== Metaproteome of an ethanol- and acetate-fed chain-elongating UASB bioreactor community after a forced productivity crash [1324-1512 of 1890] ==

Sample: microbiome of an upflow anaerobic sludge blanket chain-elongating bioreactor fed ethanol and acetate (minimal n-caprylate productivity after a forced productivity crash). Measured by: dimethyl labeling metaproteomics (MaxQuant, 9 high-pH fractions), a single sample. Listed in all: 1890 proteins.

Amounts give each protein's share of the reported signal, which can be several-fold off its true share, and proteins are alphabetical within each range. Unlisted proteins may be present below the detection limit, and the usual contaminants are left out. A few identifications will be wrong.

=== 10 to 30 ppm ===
- AACEFADH_03981 (hypothetical protein - Bacteria)
- AFAEDCOF_05316 (Inosine-5-monophosphate dehydrogenase - unclassified Clostridium)
- AFAEDCOF_06829 (Peptide transporter CstA - Tissierellaceae)
- AFAEDCOF_07773 (Fumarate hydratase class I, anaerobic - Unknown)
- AFEONCJP_01128 (Thiamine thiazole synthase - Clostridium carboxidivorans)
- AFEONCJP_03218 (hypothetical protein - Clostridium botulinum)
- AFEONCJP_04707 (hypothetical protein - Clostridium)
- AJLMCLJA_00768 (Leucine-, isoleucine-, valine-, threonine-, and alanine-binding protein - Desulfovibrio)
- AJLMCLJA_02527 (Sulfite reductase, dissimilatory-type subunit beta - Desulfovibrio)
- ALMMIIPC_00897 (hypothetical protein - Tissierellaceae)
- BALNKIIK_00865 (hypothetical protein - Oscillibacter valericigenes)
- BBGHBLBN_01871 (Protein QmcA - Unknown)
- BHFIAIJN_00126 (RNA polymerase sigma factor SigA - Clostridiales)
- BKBEAHCH_00055 (hypothetical protein - Oscillibacter valericigenes)
- BKBEAHCH_00439 (UDP-galactopyranose mutase - Clostridiales bacterium)
- BLCCOBKB_00408 (Phosphoribosylaminoimidazole-succinocarboxamide synthase - Clostridium kluyveri)
- BLCCOBKB_00420 (hypothetical protein - Clostridium kluyveri)
- BLCCOBKB_01112 (Chemotaxis protein CheY - Clostridium kluyveri)
- BLCCOBKB_03116 (50S ribosomal protein L2 - Clostridium kluyveri)
- BLMIKJCH_00003 (Oligopeptide-binding protein AppA - Unknown)
- BMANEDBH_00411 (Elongation factor G, mitochondrial - Eukaryota)
- BMANEDBH_00536 (2-oxoglutarate oxidoreductase subunit KorA - Unknown)
- BMANEDBH_01031 (Phosphate acetyltransferase - Unknown)
- BMANEDBH_01838 (Glycine reductase complex component B subunit gamma - Unknown)
- BMANEDBH_02797 (hypothetical protein - Unknown)
- CGNLGMEB_00565 (hypothetical protein - Methanobacterium congolense)
- CGNLGMEB_00612 (Glutamine synthetase - Methanobacterium congolense)
- CGNLGMEB_01242 (V-type sodium ATPase subunit G - Methanobacterium congolense)
- DHFDADEP_00791 (NADP-reducing hydrogenase subunit HndC - unclassified Flavonifractor)
- DKENKKIK_00581 (Aspartate--tRNA(Asp/Asn) ligase - Clostridiales bacterium)
- DKENKKIK_00770 (Arginine--tRNA ligase - Clostridiales bacterium NK3B98)
- DKENKKIK_01241 (hypothetical protein - unclassified Neglecta)
- DOLOLACK_01072 (hypothetical protein - Desulfitobacterium dichloroeliminans)
- DOMFCAEI_01510 (Pyruvate, phosphate dikinase - Raoultibacter massiliensis)
- DOMFCAEI_01769 (D-3-phosphoglycerate dehydrogenase - Unknown)
- EDLHGOAP_00334 (hypothetical protein - Methanobacterium)
- EOEMFCMO_00080 (hypothetical protein - Sporanaerobacter sp. PP17-6a)
- EOEMFCMO_00087 (hypothetical protein - Sporanaerobacter sp. PP17-6a)
- EOEMFCMO_01082 (Putative pyridoxal phosphate-dependent acyltransferase - Tissierellaceae)
- EOEMFCMO_01826 (Oligopeptide-binding protein OppA - Sporanaerobacter sp. PP17-6a)
- EOEMFCMO_02050 (Uracil phosphoribosyltransferase - Sporanaerobacter sp. PP17-6a)
- EOEMFCMO_02190 (hypothetical protein - Tissierellaceae)
- FBMCFOHI_00278 (4-hydroxy-tetrahydrodipicolinate synthase - Methanobacterium congolense)
- FBMCFOHI_00469 (putative phycocyanin operon protein Z - Methanobacterium congolense)
- FBMCFOHI_00622 (Phosphoribosylaminoimidazole-succinocarboxamide synthase - Methanobacterium congolense)
- FBMCFOHI_00805 (Orotate phosphoribosyltransferase - Methanobacterium congolense)
- FBMCFOHI_00806 (scyllo-inositol 2-dehydrogenase (NAD(+)) - Methanobacterium congolense)
- FBMCFOHI_00840 (DNA topoisomerase 6 subunit A - Methanobacterium congolense)
- FBMCFOHI_01135 (Dihydroxy-acid dehydratase - Methanobacterium congolense)
- FBMCFOHI_01266 (2,3-dimethylmalate dehydratase small subunit - Methanobacterium congolense)
- FBMCFOHI_01283 (hypothetical protein - Methanobacterium congolense)
- FBMCFOHI_01352 (hypothetical protein - Methanobacterium congolense)
- FBMCFOHI_01458 (Inosine-5-monophosphate dehydrogenase - Methanobacterium congolense)
- FBMCFOHI_01466 (hypothetical protein - Methanobacterium congolense)
- FBMCFOHI_01475 (Formate dehydrogenase H - Methanobacterium congolense)
- FBMCFOHI_01524 (hypothetical protein - Methanobacterium congolense)
- FBMCFOHI_01534 (5,6,7,8-tetrahydromethanopterin hydro-lyase - Methanobacterium congolense)
- FBMCFOHI_01535 (hypothetical protein - Methanobacterium congolense)
- FBMCFOHI_01685 (hypothetical protein - Methanobacterium congolense)
- FBMCFOHI_01686 (Carbon monoxide dehydrogenase/acetyl-CoA synthase subunit alpha - Methanobacterium congolense)
- FBMCFOHI_01783 (hypothetical protein - Methanobacterium congolense)
- FBMCFOHI_01813 (TRAP-T-associated universal stress protein TeaD - Methanobacterium congolense)
- FBMCFOHI_01884 (hypothetical protein - Methanobacterium congolense)
- FBMCFOHI_01912 (hypothetical protein - Methanobacterium congolense)
- FBMCFOHI_01927 (Septum site-determining protein MinD - Methanobacterium congolense)
- FBMCFOHI_01984 (Molybdenum cofactor biosynthesis protein B - Methanobacterium congolense)
- FBMCFOHI_02414 (hypothetical protein - Methanobacterium congolense)
- FBMCFOHI_02729 (hypothetical protein - Methanobacterium congolense)
- FBMCFOHI_02741 (Putative universal stress protein - Methanobacterium congolense)
- GIECBLKB_00318 (Pyruvate:ferredoxin oxidoreductase - Desulfovibrio)
- GIECBLKB_00748 (Adenylate kinase - Desulfovibrio)
- GIECBLKB_01302 (ATP synthase subunit beta - Desulfovibrio)
- GIECBLKB_01350 (Tetrathionate reductase subunit B - Desulfovibrio)
- GIECBLKB_01535 (2-iminobutanoate/2-iminopropanoate deaminase - Desulfovibrio)
- HDAELONP_01228 (60 kDa chaperonin - Clostridium sp. KNHs216)
- IDEBAJKJ_00493 (N-acetylmuramoyl-L-alanine amidase LytC - Clostridium kluyveri)
- IFANIBPA_01328 (V-type sodium ATPase catalytic subunit A - Oscillibacter ruminantium)
- IFANIBPA_05636 (Phospho-2-dehydro-3-deoxyheptonate aldolase - Oscillibacter ruminantium)
- IFANIBPA_05638 (3-dehydroquinate synthase - Oscillibacter ruminantium)
- IFBLFBGO_08108 (Linearmycin resistance ATP-binding protein LnrL - Clostridiales bacterium)
- IFBLFBGO_08115 (Proline--tRNA ligase - Unknown)
- IFBLFBGO_08143 (hypothetical protein - Clostridiales bacterium)
- IFBLFBGO_08298 (hypothetical protein - Clostridiales)
- IFBLFBGO_08539 (50S ribosomal protein L11 - Clostridiales bacterium)
- IFBLFBGO_08587 (hypothetical protein - Bacillus)
- IFBLFBGO_08619 (hypothetical protein - Clostridiales bacterium)
- IFBLFBGO_08741 (Glutamate--tRNA ligase - unclassified Pseudoflavonifractor)
- IFBLFBGO_08920 (hypothetical protein - Peptococcaceae bacterium DCMF)
- ILIDABPK_02639 (50S ribosomal protein L10 - Unknown)
- ILIDABPK_02641 (50S ribosomal protein L1 - Unknown)
- ILIDABPK_02647 (Elongation factor Tu - Eggerthellaceae)
- ILIDABPK_02972 (hypothetical protein - Unknown)
- ILIDABPK_03293 (hypothetical protein - Unknown)
- ILIDABPK_03364 (Thioredoxin 1 - Coriobacteriales)
- IPPCPOAB_06332 (Phage shock protein A - Unknown)
- IPPCPOAB_06467 (Glyceraldehyde-3-phosphate dehydrogenase - Faecalibacterium prausnitzii)
- JIBEDEBP_00096 (hypothetical protein - Tissierellia sp. JN-28)
- JIBEDEBP_01467 (putative epimerase/dehydratase - Firmicutes)
- JIBEDEBP_01512 (hypothetical protein - Firmicutes)
- JIBEDEBP_01932 (Glycine/sarcosine/betaine reductase complex component C subunit beta - Firmicutes)
- JIBEDEBP_02088 (2-oxoglutarate oxidoreductase subunit KorA - Tissierellaceae)
- JIJBAPEB_00204 (Cold shock protein 1 - Unknown)
- KAMHCGAJ_01161 (Cell division protein FtsZ - Sphaerochaeta halotolerans)
- KAMHCGAJ_01656 (50S ribosomal protein L4 - Unknown)
- KAMHCGAJ_01672 (50S ribosomal protein L1 - Unknown)
- KAMHCGAJ_02668 (hypothetical protein - Sphaerochaeta pleomorpha)
- KAMHCGAJ_02786 (hypothetical protein - Unknown)
- KAMHCGAJ_02793 (hypothetical protein - Unknown)
- KDODCLLP_01274 (Aldehyde-alcohol dehydrogenase - Oscillibacter valericigenes)
- KDODCLLP_02929 (Aldehyde-alcohol dehydrogenase - Oscillibacter valericigenes)
- KDODCLLP_04818 (hypothetical protein - Oscillibacter valericigenes)
- KFCLHKAO_00034 (hypothetical protein - Unknown)
- KGNDNHFD_06617 (hypothetical protein - unclassified Bacteria)
- LFLGAOMM_04075 (hypothetical protein - Unknown)
- LFLGAOMM_07563 (Desulfoferrodoxin - Unknown)
- LFLGAOMM_07848 (GTP cyclohydrolase 1 type 2 - Flavonifractor)
- LFLGAOMM_07889 (hypothetical protein - Eukaryota)
- LFLGAOMM_08002 (Cysteine desulfurase IscS - Unknown)
- LFLGAOMM_08173 (ATP phosphoribosyltransferase regulatory subunit - Pseudoflavonifractor sp. Marseille-P3106)
- LFLGAOMM_08244 (Ribosomal silencing factor RsfS - Clostridiales bacterium NK3B98)
- LFLGAOMM_08248 (Signal recognition particle receptor FtsY - unclassified Pseudoflavonifractor)
- LFLGAOMM_08261 (hypothetical protein - Butyricicoccus)
- LFLGAOMM_08484 (Transcription elongation factor GreA - Clostridiales bacterium NK3B98)
- LFLGAOMM_08485 (Lysine--tRNA ligase - unclassified Clostridiales)
- LFLGAOMM_08525 (V-type sodium ATPase subunit G - Clostridiales bacterium)
- LFLGAOMM_08566 (Dihydroorotase - Clostridiales bacterium)
- LFLGAOMM_08604 (Acetyl-CoA acetyltransferase - Oscillibacter ruminantium)
- LFLGAOMM_08645 (hypothetical protein - Ruthenibacterium lactatiformans)
- LFLGAOMM_08735 (Methionine synthase - Clostridiales bacterium)
- LFLGAOMM_08768 (5-3 exoribonuclease - Clostridiales bacterium)
- LFLGAOMM_08812 (Threonine--tRNA ligase - Clostridiales bacterium)
- LFLGAOMM_09042 (4-hydroxy-2-oxovalerate aldolase - Clostridiales bacterium)
- LFLGAOMM_09050 (hypothetical protein - Clostridiales bacterium)
- LFLGAOMM_10466 (Caffeyl-CoA reductase-Etf complex subunit CarE - Clostridiales)
- LNDDGCEA_02616 (Membrane lipoprotein TmpC - Unknown)
- LNGFPPGJ_00369 (30S ribosomal protein S16 - Tissierellaceae)
- MIOKOMPF_00081 (Acetolactate synthase large subunit - Clostridium kluyveri)
- MIOKOMPF_00539 (Glutamate synthase)
- MIOKOMPF_01547 (hypothetical protein - Clostridium kluyveri)
- MIOKOMPF_01785 (Molybdate-binding protein ModA - Clostridium kluyveri)
- MIOKOMPF_02606 (Putative peptidyl-prolyl cis-trans isomerase Cbf2 - Clostridium kluyveri)
- MIOKOMPF_02884 (Adenylosuccinate synthetase - Clostridium kluyveri)
- MIOKOMPF_03008 (50S ribosomal protein L10 - Clostridium kluyveri)
- MIOKOMPF_03360 (hypothetical protein - Clostridium kluyveri)
- MIOKOMPF_03768 (Cell shape-determining protein MreB - Clostridium kluyveri)
- MIOKOMPF_03892 (3-isopropylmalate dehydratase large subunit - Clostridium kluyveri)
- MIOKOMPF_03995 (Propanediol utilization protein PduA - Clostridium kluyveri)
- MIOKOMPF_04003 (Ketol-acid reductoisomerase (NAD(+)) - Clostridium kluyveri)
- MIOKOMPF_04220 (Na(+)-translocating ferredoxin:NAD(+) oxidoreductase complex subunit G - Clostridium kluyveri NBRC 12016)
- MIOKOMPF_04319 (DNA-directed RNA polymerase subunit omega - Clostridium kluyveri)
- MIOKOMPF_04808 (Dihydroxy-acid dehydratase - Clostridium kluyveri)
- MIOKOMPF_06031 (Propanediol utilization protein PduU - Clostridium kluyveri)
- NIAEOJFJ_02168 (Xylulose-5-phosphate phosphoketolase - Oscillibacter)
- NIAEOJFJ_02283 (2-iminobutanoate/2-iminopropanoate deaminase - Oscillibacter valericigenes)
- NIAEOJFJ_02702 (Lysine--tRNA ligase - Oscillibacter)
- NKMFDIJA_01146 (hypothetical protein - Desulfosporosinus sp. FKB)
- OKPNLINN_00107 (Propanediol utilization protein PduA - Lachnospiraceae bacterium)
- OKPNLINN_00779 (Caffeyl-CoA reductase-Etf complex subunit CarD - Clostridiales)
- OLPPEDCA_03127 (Ribose import binding protein RbsB - Unknown)
- PAGFIMGN_00336 (ATP synthase subunit b - Unknown)
- PAGFIMGN_00344 (Acetyl-CoA acetyltransferase - Unknown)
- PAGFIMGN_00759 (Protein YceI - Unknown)
- PAGFIMGN_01352 (hypothetical protein - Unknown)
- PAGFIMGN_02164 (Pyruvate, phosphate dikinase - Acetobacter)
- PCICCDGE_00648 (hypothetical protein - Clostridiaceae)
- PCICCDGE_01750 (Transcription elongation factor GreA - Clostridium)
- PCICCDGE_01852 (50S ribosomal protein L22 - Unknown)
- PCICCDGE_01854 (50S ribosomal protein L2 - Clostridium)
- PCICCDGE_01985 (Methylthioribose-1-phosphate isomerase - Unknown)
- PCICCDGE_02068 (Adenylosuccinate synthetase - Clostridium)
- PCICCDGE_02231 (hypothetical protein - Clostridium magnum)
- PCICCDGE_02660 (putative protein - Clostridium sp. JN-9)
- PCICCDGE_02830 (hypothetical protein - Unknown)
- PCICCDGE_02983 (Urocanate hydratase - Clostridium)
- PCICCDGE_03797 (Acetylornithine deacetylase - Clostridiales bacterium oral taxon 876)
- PCICCDGE_03853 (V-type sodium ATPase subunit C - Clostridium homopropionicum)
- PCICCDGE_03975 (Iron-sulfur cluster assembly scaffold protein IscU - unclassified Clostridium)
- PCICCDGE_05439 (Inosine-5-monophosphate dehydrogenase - Clostridium)
- PCICCDGE_07508 (18 kDa heat shock protein - Clostridium sp. JN-1)
- PCICCDGE_08328 (Reverse rubrerythrin-2 - Clostridiales)
- PCICCDGE_08956 (Thioredoxin - Clostridiaceae)
- PDNOGKOG_00440 (ATP synthase subunit beta - Unknown)
- PDNOGKOG_00920 (30S ribosomal protein S1 - Olsenella)
- PKCPOGDP_00178 (Reverse rubrerythrin-1 - Oscillibacter valericigenes)
- PKCPOGDP_00448 (4-hydroxy-3-methylbut-2-enyl diphosphate reductase - Oscillibacter ruminantium)
- PLFDNGKA_00022 (DNA-binding protein HB1 - Pseudoclavibacter)
- POFJKABE_00881 (Phosphoenolpyruvate carboxykinase (ATP) - Bacteroides)
- POFJKABE_00992 (Elongation factor Tu - Bacteroides)
- POFJKABE_01763 (10 kDa chaperonin - Bacteroides)